Title: COII – Cytochrome c oxidase subunit 2, Homo sapiens

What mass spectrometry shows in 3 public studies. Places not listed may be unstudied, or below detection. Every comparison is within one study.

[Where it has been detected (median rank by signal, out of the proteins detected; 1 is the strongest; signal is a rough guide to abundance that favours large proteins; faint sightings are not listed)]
• craniopharyngioma  no. 2100 of 5300 (1 study)
• AML cells  no. 2900 of 5700 (1 study)
• LM2 cells  no. 5000 of 7100 (1 study)